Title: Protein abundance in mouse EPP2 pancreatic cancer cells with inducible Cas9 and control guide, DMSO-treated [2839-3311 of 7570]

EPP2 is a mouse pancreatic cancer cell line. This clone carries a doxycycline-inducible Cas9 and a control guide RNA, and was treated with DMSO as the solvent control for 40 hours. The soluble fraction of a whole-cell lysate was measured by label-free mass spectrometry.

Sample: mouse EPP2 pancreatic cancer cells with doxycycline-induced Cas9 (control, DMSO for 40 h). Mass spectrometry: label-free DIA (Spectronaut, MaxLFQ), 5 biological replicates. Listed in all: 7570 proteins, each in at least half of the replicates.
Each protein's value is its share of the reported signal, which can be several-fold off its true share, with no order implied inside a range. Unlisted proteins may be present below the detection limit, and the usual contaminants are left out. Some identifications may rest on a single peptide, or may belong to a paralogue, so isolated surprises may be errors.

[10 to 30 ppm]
gene name	protein name
Aar2	Protein AAR2 homolog
Aatf	Protein AATF
Abcb7	Iron-sulfur clusters transporter ABCB7, mitochondrial
Abhd10	Palmitoyl-protein thioesterase ABHD10, mitochondrial
Abr	Active breakpoint cluster region-related protein
Abraxas2	BRISC complex subunit Abraxas 2
Acap2	Arf-GAP with coiled-coil, ANK repeat and PH domain-containing protein 2
Acbd3	Golgi resident protein GCP60
Acnat1/Acnat2	Acyl-coenzyme A amino acid N-acyltransferase 1
Agap3	Arf-GAP with GTPase, ANK repeat and PH domain-containing protein 3
Ago2	Protein argonaute-2
Ahcyl2	Putative adenosylhomocysteinase 3
Akr7a2	Aflatoxin B1 aldehyde reductase member 2
Akt1s1	Proline-rich AKT1 substrate 1
Aldh1l2	Mitochondrial 10-formyltetrahydrofolate dehydrogenase
Alg8	Dolichyl pyrophosphate Glc1Man9GlcNAc2 alpha-1,3-glucosyltransferase
Alkbh3	Alpha-ketoglutarate-dependent dioxygenase alkB homolog 3
Amdhd2	N-acetylglucosamine-6-phosphate deacetylase
Amfr	E3 ubiquitin-protein ligase AMFR
Anapc7	Anaphase-promoting complex subunit 7
Ankh	Mineralization regulator ANKH
Ankhd1	Ankyrin repeat and KH domain containing 1
Ap3d1	AP-3 complex subunit delta-1
Ap3m1	AP-3 complex subunit mu-1
Apip	Methylthioribulose-1-phosphate dehydratase
Appl1	DCC-interacting protein 13-alpha
Arfgap1	ADP-ribosylation factor GTPase-activating protein 1
Arfgef1	Brefeldin A-inhibited guanine nucleotide-exchange protein 1
Arg1	Arginase-1
Arhgap10	Rho GTPase-activating protein 10
Arhgap5	Rho GTPase-activating protein 5
Arhgef11	Rho guanine nucleotide exchange factor (GEF) 11
Armc10	Armadillo repeat-containing protein 10
Arpin	Arpin
Ascc1	Activating signal cointegrator 1 complex subunit 1
Atf7ip	Activating transcription factor 7-interacting protein 1
Atg3	Ubiquitin-like-conjugating enzyme ATG3
Atl2	Atlastin-2
Atp13a1	Endoplasmic reticulum transmembrane helix translocase
Atp6v0d1	V-type proton ATPase subunit d 1
Atp6v1e1	V-type proton ATPase subunit E 1
Atpaf1	ATP synthase mitochondrial F1 complex assembly factor 1
Axl	Tyrosine-protein kinase receptor UFO
Bag5	BAG family molecular chaperone regulator 5
Bax	Apoptosis regulator BAX
Bcl2l13	Bcl-2-like protein 13
Bloc1s5	Biogenesis of lysosome-related organelles complex 1 subunit 5
Blvrb	Flavin reductase (NADPH)
Bod1l	Biorientation of chromosomes in cell division protein 1-like 1
Brd7	Bromodomain-containing protein 7
Brox	BRO1 domain-containing protein BROX
Bub1	Mitotic checkpoint serine/threonine-protein kinase BUB1
Cbl	E3 ubiquitin-protein ligase CBL
Cc2d1b	Coiled-coil and C2 domain-containing protein 1B
Ccdc9	Coiled-coil domain-containing protein 9
Ccna2	Cyclin-A2
Cd63	CD63 antigen
Cdc27	Cell division cycle protein 27 homolog
Cdca7l	Cell division cycle-associated 7-like protein
Cdk13	Cyclin-dependent kinase 13
Cdk3	Cyclin-dependent kinase 3
Cdk5	Cyclin-dependent kinase 5
Cep55	Centrosomal protein of 55 kDa
Cert1	Ceramide transfer protein
Chek1	Serine/threonine-protein kinase Chk1
Chm	Rab proteins geranylgeranyltransferase component A 1
Chp1	Calcineurin B homologous protein 1
Ciao2b	Cytosolic iron-sulfur assembly component 2B
Clpb	Mitochondrial disaggregase
Cmc1	COX assembly mitochondrial protein homolog
Cnot2	CCR4-NOT transcription complex subunit 2
Cnot8	CCR4-NOT transcription complex subunit 8
Coa7	Cytochrome c oxidase assembly factor 7
Cog7	Conserved oligomeric Golgi complex subunit 7
Col4a2	Collagen alpha-2(IV) chain
Cpt2	Carnitine O-palmitoyltransferase 2, mitochondrial
Crebbp	Histone lysine acetyltransferase CREBBP
Crnkl1	Crooked neck-like protein 1
Ctc1	CST complex subunit CTC1
Cux1	Homeobox protein cut-like 1
Cwc27	Spliceosome-associated protein CWC27 homolog
Cyb5r1	NADH-cytochrome b5 reductase 1
Cyth1	Cytohesin-1
Czib	CXXC motif containing zinc binding protein
Dbnl	Drebrin-like protein
Dcaf13	DDB1- and CUL4-associated factor 13
Ddah2	Putative hydrolase DDAH2
Ddx10	Probable ATP-dependent RNA helicase DDX10
Ddx41	Probable ATP-dependent RNA helicase DDX41
Degs1	Sphingolipid delta(4)-desaturase DES1
Dennd10	DENN domain-containing protein 10
Dennd4c	DENN domain-containing protein 4C
Derl1	Derlin-1
Dhrs4	Dehydrogenase/reductase SDR family member 4
Dido1	Death-inducer obliterator 1
Dnajb4	DnaJ homolog subfamily B member 4
Dnm1	Dynamin-1
Dock1	Dedicator of cytokinesis protein 1
Dph2	2-(3-amino-3-carboxypropyl)histidine synthase subunit 2
Dpp9	Dipeptidyl peptidase 9
Dpy19l1	Protein C-mannosyl-transferase DPY19L1
Dvl2	Segment polarity protein dishevelled homolog DVL-2
Ecd	Protein ecdysoneless homolog
Echdc1	Ethylmalonyl-CoA decarboxylase
Eef1akmt4	EEF1A lysine methyltransferase 4
Eef2k	Eukaryotic elongation factor 2 kinase
Egln1	Egl nine homolog 1
Ehbp1l1	EH domain-binding protein 1-like protein 1
Eipr1	EARP and GARP complex-interacting protein 1
Eloa	Elongin-A
Emc4	ER membrane protein complex subunit 4
Emc6	ER membrane protein complex subunit 6
Emc7	Endoplasmic reticulum membrane protein complex subunit 7
ENSEMBL:ENSBTAP00000018229	taurus) 54 kDa protein
Epha7	Ephrin type-A receptor 7
Ephb3	Ephrin type-B receptor 3
Erbin	Erbin
Ercc2	General transcription and DNA repair factor IIH helicase subunit XPD
Etfdh	Electron transfer flavoprotein-ubiquinone oxidoreductase, mitochondrial
Exoc2	Exocyst complex component 2
Fam107b	Protein FAM107B
Fam111a	Serine protease FAM111A
Fbxo30	F-box only protein 30
Fbxw11	F-box/WD repeat-containing protein 11
Fhod1	FH1/FH2 domain-containing protein 1
Fmnl2	Formin-like protein 2
Fnbp1	Formin-binding protein 1
Fnbp4	Formin-binding protein 4
Fpgs	Folylpolyglutamate synthase, mitochondrial
Frmd4a	FERM domain-containing protein 4A
Fyttd1	UAP56-interacting factor
Gabarapl2	Gamma-aminobutyric acid receptor-associated protein-like 2
Gapdhs	Glyceraldehyde-3-phosphate dehydrogenase, testis-specific
Gatd3	Glutamine amidotransferase-like class 1 domain-containing protein 3, mitochondrial
Gbf1	Golgi-specific brefeldin A-resistance guanine nucleotide exchange factor 1
Gcc2	GRIP and coiled-coil domain-containing protein 2
Gcdh	Glutaryl-CoA dehydrogenase, mitochondrial
Gcsh	Glycine cleavage system H protein, mitochondrial
Gfer	FAD-linked sulfhydryl oxidase ALR
Gins4	DNA replication complex GINS protein SLD5
Gls2	Glutaminase liver isoform, mitochondrial
Gmppa	Mannose-1-phosphate guanylyltransferase regulatory subunit alpha
Gna13	Guanine nucleotide-binding protein subunit alpha-13
Gng12	Guanine nucleotide-binding protein G(I)/G(S)/G(O) subunit gamma-12
Gnpda1	Glucosamine-6-phosphate deaminase 1
Golga2	Golgin subfamily A member 2
Golga3	Golgin subfamily A member 3
Golgb1	Golgi autoantigen, golgin subfamily b, macrogolgin 1
Golph3	Golgi phosphoprotein 3
Golt1b	Vesicle transport protein GOT1B
Gpatch4	G patch domain-containing protein 4
Gpatch8	G patch domain-containing protein 8
Gpkow	G-patch domain and KOW motifs-containing protein
Gpn1	GPN-loop GTPase 1
Gpt2	Alanine aminotransferase 2
Grk3	G protein-coupled receptor kinase 3
Gstm5	Glutathione S-transferase Mu 5
Gtf2h4	General transcription factor IIH subunit 4
Gtf3c1	General transcription factor 3C polypeptide 1
Guf1	Translation factor Guf1, mitochondrial
Gusb	Beta-glucuronidase
Hars2	Histidine--tRNA ligase, mitochondrial
Hdac3	Histone deacetylase 3
Hemk2	Methyltransferase HEMK2
Hibch	3-hydroxyisobutyryl-CoA hydrolase, mitochondrial
Hmg20a	High mobility group protein 20A
Hmmr	Hyaluronan mediated motility receptor
Hmox2	Heme oxygenase 2
Hnrnph3	Heterogeneous nuclear ribonucleoprotein H3
Hpcal1	Hippocalcin-like protein 1
Hs1bp3	HCLS1-binding protein 3
Hs2st1	Heparan sulfate 2-O-sulfotransferase 1
Hspa13	Heat shock 70 kDa protein 13
Hspg2	Basement membrane-specific heparan sulfate proteoglycan core protein
Igfbp4	Insulin-like growth factor-binding protein 4
Impact	Protein IMPACT
Ints8	Integrator complex subunit 8
Iqgap3	IQ motif containing GTPase activating protein 3
Itgav	Integrin alpha-V
Itpr3	Inositol 1,4,5-trisphosphate-gated calcium channel ITPR3
Kank2	KN motif and ankyrin repeat domain-containing protein 2
Kif13b	Kinesin family member 13B
Kifbp	KIF-binding protein
Klc1	Kinesin light chain 1
Klhl9	Kelch-like protein 9
Klrg2	Killer cell lectin-like receptor subfamily G member 2
Knstrn	Small kinetochore-associated protein
Kpna1	Importin subunit alpha-5
Kyat3	Kynurenine--oxoglutarate transaminase 3
Lancl1	Glutathione S-transferase LANCL1
Lancl3	LanC-like protein 3
Lcmt1	Leucine carboxyl methyltransferase 1
Lgals3bp	Galectin-3-binding protein
Lrrc8c	Volume-regulated anion channel subunit LRRC8C
Ltv1	Protein LTV1 homolog
Luzp1	Leucine zipper protein 1
Maea	E3 ubiquitin-protein transferase MAEA
Mak16	Protein MAK16 homolog
Man1a2	Mannosyl-oligosaccharide 1,2-alpha-mannosidase IB
Map4k4	Mitogen-activated protein kinase kinase kinase kinase 4
Mccc1	Methylcrotonoyl-CoA carboxylase subunit alpha, mitochondrial
Mccc2	Methylcrotonoyl-CoA carboxylase beta chain, mitochondrial
Mecr	Enoyl-[acyl-carrier-protein] reductase, mitochondrial
Med16	Mediator of RNA polymerase II transcription subunit 16
Med17	Mediator of RNA polymerase II transcription subunit 17
Med23	Mediator of RNA polymerase II transcription subunit 23
Med4	Mediator of RNA polymerase II transcription subunit 4
Mettl2	tRNA N(3)-cytidine methyltransferase METTL2
Mettl3	N(6)-adenosine-methyltransferase catalytic subunit METTL3
Mfge8	Lactadherin
Mgat2	Alpha-1,6-mannosyl-glycoprotein 2-beta-N-acetylglucosaminyltransferase
Micall2	MICAL-like protein 2
Minpp1	Multiple inositol polyphosphate phosphatase 1
Mmtag2	Multiple myeloma tumor-associated protein 2 homolog
Mnat1	CDK-activating kinase assembly factor MAT1
Mob1b	MOB kinase activator 1B
Mon2	Protein MON2 homolog
Morc3	MORC family CW-type zinc finger protein 3
Morf4l1	Mortality factor 4-like protein 1
Mrpl19	Large ribosomal subunit protein bL19m
Mrpl3	Large ribosomal subunit protein uL3m
Mrpl34	Large ribosomal subunit protein bL34m
Mrpl44	Large ribosomal subunit protein mL44
Mrps21	Small ribosomal subunit protein bS21m
Mrps25	Small ribosomal subunit protein mS25
Mrps33	Small ribosomal subunit protein mS33
Mrrf	Ribosome-recycling factor, mitochondrial
Msmo1	Methylsterol monooxygenase 1
Mt2	Metallothionein-2
Mtarc2	Mitochondrial amidoxime reducing component 2
Mtif2	Translation initiation factor IF-2, mitochondrial
Mtor	Serine/threonine-protein kinase mTOR
Mtpap	Poly(A) RNA polymerase, mitochondrial
Mtpn	Myotrophin
Mvd	Diphosphomevalonate decarboxylase
Myo1d	Unconventional myosin-Id
Naa16	N-alpha-acetyltransferase 16, NatA auxiliary subunit
Naa30	N-alpha-acetyltransferase 30
Naf1	H/ACA ribonucleoprotein complex non-core subunit NAF1
Napg	Gamma-soluble NSF attachment protein
Nat2	Arylamine N-acetyltransferase 2
Nbn	Nibrin
Nceh1	Neutral cholesterol ester hydrolase 1
Ncor1	Nuclear receptor corepressor 1
Ndc1	Nucleoporin NDC1
Ndufb11	NADH dehydrogenase [ubiquinone] 1 beta subcomplex subunit 11, mitochondrial
Nfib	Nuclear factor 1 B-type
Nfkb2	Nuclear factor NF-kappa-B p100 subunit
Nfyc	Nuclear transcription factor Y subunit gamma
Nifk	MKI67 FHA domain-interacting nucleolar phosphoprotein
Nipbl	Nipped-B-like protein
Nisch	Nischarin
Noc3l	Nucleolar complex protein 3 homolog
Nol10	Nucleolar protein 10
Nom1	Nucleolar MIF4G domain-containing protein 1
Nop10	H/ACA ribonucleoprotein complex subunit 3
Nop53	Ribosome biogenesis protein NOP53
Nosip	Nitric oxide synthase-interacting protein
Npepl1	Probable aminopeptidase NPEPL1
Nr2f2	COUP transcription factor 2
Nsd2	Histone-lysine N-methyltransferase NSD2
Nsrp1	Nuclear speckle splicing regulatory protein 1
Nsun5	28S rRNA (cytosine-C(5))-methyltransferase
Nudcd3	NudC domain-containing protein 3
Nup58	Nucleoporin p58/p45
Nusap1	Nucleolar and spindle-associated protein 1
Ogfr	Opioid growth factor receptor
Orc1	Origin recognition complex subunit 1
Orc4	Origin recognition complex subunit 4
Orc6	Origin recognition complex subunit 6
Osbpl11	Oxysterol-binding protein-related protein 11
Otud7b	OTU domain-containing protein 7B
Ovca2	Esterase OVCA2
Pacs1	Phosphofurin acidic cluster sorting protein 1
Pak1	Serine/threonine-protein kinase PAK 1
Palmd	Palmdelphin
Pard3	Partitioning defective 3 homolog
Parg	Poly(ADP-ribose) glycohydrolase
Pars2	Probable proline--tRNA ligase, mitochondrial
Pcyox1l	Prenylcysteine oxidase 1-like
Pcyt2	Ethanolamine-phosphate cytidylyltransferase
Pdcd5	Programmed cell death protein 5
Pdcl	Phosducin-like protein
Pdxk	Pyridoxal kinase
Pex14	Peroxisomal membrane protein PEX14
Pfdn1	Prefoldin subunit 1
Pgm3	Phosphoacetylglucosamine mutase
Pgrmc1	Membrane-associated progesterone receptor component 1
Phactr4	Phosphatase and actin regulator 4
Phip	PH-interacting protein
Phldb1	Pleckstrin homology-like domain family B member 1
Phpt1	14 kDa phosphohistidine phosphatase
Pi4k2a	Phosphatidylinositol 4-kinase type 2-alpha
Pigt	GPI-anchor transamidase component PIGT
Pik3c2a	Phosphatidylinositol 4-phosphate 3-kinase C2 domain-containing subunit alpha
Pikfyve	1-phosphatidylinositol 3-phosphate 5-kinase
Pimreg	Protein PIMREG
Pip4k2c	Phosphatidylinositol 5-phosphate 4-kinase type-2 gamma
Pir	Pirin
Plcg1	1-phosphatidylinositol 4,5-bisphosphate phosphodiesterase gamma-1
Pofut1	GDP-fucose protein O-fucosyltransferase 1
Poglut1	Protein O-glucosyltransferase 1
Pogz	Pogo transposable element with ZNF domain
Pole	DNA polymerase epsilon catalytic subunit A
Polr1d	DNA-directed RNA polymerases I and III subunit RPAC2
Polr1f	DNA-directed RNA polymerase I subunit RPA43
Polr3a	DNA-directed RNA polymerase subunit
Polr3c	DNA-directed RNA polymerase III subunit RPC3
Polrmt	DNA-directed RNA polymerase, mitochondrial
Pom121	Nuclear envelope pore membrane protein POM 121
Ppif	Peptidyl-prolyl cis-trans isomerase F, mitochondrial
Ppil2	RING-type E3 ubiquitin-protein ligase PPIL2
Ppil4	Peptidyl-prolyl cis-trans isomerase-like 4
Ppm1f	Protein phosphatase 1F
Ppp2r5a	Serine/threonine-protein phosphatase 2A 56 kDa regulatory subunit alpha isoform
Ppp4r2	Serine/threonine-protein phosphatase 4 regulatory subunit 2
Ppp4r3b	Serine/threonine-protein phosphatase 4 regulatory subunit 3B
Prepl	Prolyl endopeptidase-like
Prkab1	5'-AMP-activated protein kinase subunit beta-1
Prkci	Protein kinase C iota type
Prpf38b	Pre-mRNA-splicing factor 38B
Prpf39	Pre-mRNA-processing factor 39
Prss3b	RIKEN cDNA 2210010C04 gene
Psme2	Proteasome activator complex subunit 2
Psmg3	Proteasome assembly chaperone 3
Ptges2	Prostaglandin E synthase 2
Ptgfrn	Prostaglandin F2 receptor negative regulator
Ptgs2	Prostaglandin G/H synthase 2
Ptpn12	Tyrosine-protein phosphatase non-receptor type 12
Pwp2	Periodic tryptophan protein 2 homolog
Pxdn	Peroxidasin homolog
Pxn	Paxillin
Q9D937	Uncharacterized protein C11orf98 homolog
Rab12	Ras-related protein Rab-12
Rab23	Ras-related protein Rab-23
Rab32	Ras-related protein Rab-32
Rab3gap1	Rab3 GTPase-activating protein catalytic subunit
Rab5b	Ras-related protein Rab-5B
Rab9a	Ras-related protein Rab-9A
Rars2	Probable arginine--tRNA ligase, mitochondrial
Rbbp9	Serine hydrolase RBBP9
Rbm33	RNA-binding protein 33
Rbm4b	RNA-binding protein 4B
Rbm7	RNA-binding protein 7
Rbmxl1	RNA binding motif protein, X-linked-like-1
Rela	Transcription factor p65
Reps1	RalBP1-associated Eps domain-containing protein 1
Ric8a	Chaperone Ric-8A
Rida	2-iminobutanoate/2-iminopropanoate deaminase
Riok3	Serine/threonine-protein kinase RIO3
Riox1	Ribosomal oxygenase 1
Rnaseh2c	Ribonuclease H2 subunit C
Rnf114	E3 ubiquitin-protein ligase RNF114
Rnf20	E3 ubiquitin-protein ligase BRE1A
Rnf220	E3 ubiquitin-protein ligase Rnf220
Rnf25	E3 ubiquitin-protein ligase RNF25
Rngtt	mRNA-capping enzyme
Romo1	Reactive oxygen species modulator 1
Rpap1	RNA polymerase II-associated protein 1
Rpl7l1	Large ribosomal subunit protein uL30-like 1
Rprd1a	Regulation of nuclear pre-mRNA domain-containing protein 1A
Rragc	Ras-related GTP-binding protein C
Rrp9	U3 small nucleolar RNA-interacting protein 2
Rwdd4	RWD domain-containing protein 4
Saal1	Protein SAAL1
Samd4a	Protein Smaug homolog 1
Sbf1	Myotubularin-related protein 5
Scaf4	SR-related and CTD-associated factor 4
Sco2	Protein SCO2 homolog, mitochondrial
Sdc4	Syndecan-4
Sdcbp	Syntenin-1
Sdf2l1	Stromal cell-derived factor 2-like protein 1
Sec14l1	SEC14-like protein 1
Sec24a	Protein transport protein Sec24A
Sec24d	Sec24 related gene family, member D (S. cerevisiae)
Selenbp1	Methanethiol oxidase
Selenof	Selenoprotein F
Senp3	Sentrin-specific protease 3
Sestd1	SEC14 domain and spectrin repeat-containing protein 1
Setd7	Histone-lysine N-methyltransferase SETD7
Sh3bgrl2	SH3 domain-binding glutamic acid-rich-like protein 2
Sh3bp1	SH3 domain-binding protein 1
Shc1	SHC-transforming protein 1
Shoc2	Leucine-rich repeat protein SHOC-2
Shq1	Protein SHQ1 homolog
Slbp	Histone RNA hairpin-binding protein
Slc1a5	Neutral amino acid transporter B(0)
Slc29a1	Equilibrative nucleoside transporter 1
Slc30a7	Zinc transporter 7
Slc35b2	Adenosine 3'-phospho 5'-phosphosulfate transporter 1
Smap2	Stromal membrane-associated protein 2
Smc5	Structural maintenance of chromosomes protein 5
Smc6	Structural maintenance of chromosomes protein 6
Smyd2	N-lysine methyltransferase SMYD2
Snrnp27	U4/U6.U5 small nuclear ribonucleoprotein 27 kDa protein
Snx18	Sorting nexin-18
Snx4	Sorting nexin-4
Spc25	Kinetochore protein Spc25
Specc1	Cytospin-B
Spg21	Maspardin
Srcap	Snf2-related CREBBP activator protein
Srek1	Splicing regulatory glutamine/lysine-rich protein 1
Srgap2	SLIT-ROBO Rho GTPase-activating protein 2
Srpk2	SRSF protein kinase 2
Ssbp1	Single-stranded DNA-binding protein, mitochondrial
Ssu72	RNA polymerase II subunit A C-terminal domain phosphatase SSU72
Stam2	Signal transducing adapter molecule 2
Stk38	Serine/threonine-protein kinase 38
Strn	Striatin
Sumf2	Inactive C-alpha-formylglycine-generating enzyme 2
Tacc2	Transforming acidic coiled-coil-containing protein 2
Taf9	Transcription initiation factor TFIID subunit 9
Tbc1d10a	TBC1 domain family member 10A
Tbc1d13	TBC1 domain family member 13
Tbce	Tubulin-specific chaperone E
Tbl2	Transducin beta-like protein 2
Tdp2	Tyrosyl-DNA phosphodiesterase 2
Tfam	Transcription factor A, mitochondrial
Tgs1	Trimethylguanosine synthase
Tjap1	Tight junction-associated protein 1
Tle1	Transducin-like enhancer protein 1
Tmbim6	Bax inhibitor 1
Tmem209	Transmembrane protein 209
Tmsb10	Thymosin beta-10
Tmtc3	Protein O-mannosyl-transferase TMTC3
Tmx2	Thioredoxin-related transmembrane protein 2
Tradd	Tumor necrosis factor receptor type 1-associated DEATH domain protein
Trappc12	Trafficking protein particle complex subunit 12
Trappc4	Trafficking protein particle complex subunit 4
Trim32	E3 ubiquitin-protein ligase TRIM32
Trip6	Thyroid receptor-interacting protein 6
Tsen15	tRNA-splicing endonuclease subunit Sen15
Ttf2	Transcription termination factor 2
Tubb3	Tubulin beta-3 chain
Txndc12	Thioredoxin domain-containing protein 12
Txnrd3	Thioredoxin reductase 3
Ube2g1	Ubiquitin-conjugating enzyme E2 G1
Ube2h	Ubiquitin-conjugating enzyme E2 H
Ube2j1	Ubiquitin-conjugating enzyme E2 J1
Ube2v2	Ubiquitin-conjugating enzyme E2 variant 2
Ubr2	E3 ubiquitin-protein ligase UBR2
Uck1	Uridine-cytidine kinase 1
Uevld	Ubiquitin-conjugating enzyme E2 variant 3
Uqcrq	Cytochrome b-c1 complex subunit 8
Urb1	Nucleolar pre-ribosomal-associated protein 1
Usp3	Ubiquitin carboxyl-terminal hydrolase 3
Usp9y	Ubiquitin carboxyl-terminal hydrolase 9Y
Utp18	U3 small nucleolar RNA-associated protein 18 homolog
Utp3	Something about silencing protein 10
Utp6	U3 small nucleolar RNA-associated protein 6 homolog
Vac14	Protein VAC14 homolog
Vps13a	Intermembrane lipid transfer protein VPS13A
Vps28	Vacuolar protein sorting-associated protein 28 homolog
Vps36	Vacuolar protein-sorting-associated protein 36
Vps45	Vacuolar protein sorting-associated protein 45
Vps51	Vacuolar protein sorting-associated protein 51 homolog
Washc2	WASH complex subunit 2
Wdr46	WD repeat-containing protein 46
Wdr74	WD repeat-containing protein 74
Xab2	Pre-mRNA-splicing factor SYF1
Xxylt1	Xyloside xylosyltransferase 1
Ythdc1	YTH domain-containing protein 1
Zc3h13	Zinc finger CCCH domain-containing protein 13
Zc3h6	Zinc finger CCCH domain-containing protein 6
Zfand6	AN1-type zinc finger protein 6
Zmynd8	Zinc finger, MYND-type containing 8
Znf512	Zinc finger protein 512
Znf622	Cytoplasmic 60S subunit biogenesis factor ZNF622
Znf830	Zinc finger protein 830
Znhit2	Zinc finger HIT domain-containing protein 2
Znrd2	Protein ZNRD2
Zrsr2	U2 small nuclear ribonucleoprotein auxiliary factor 35 kDa subunit-related protein 2
Zw10	Centromere/kinetochore protein zw10 homolog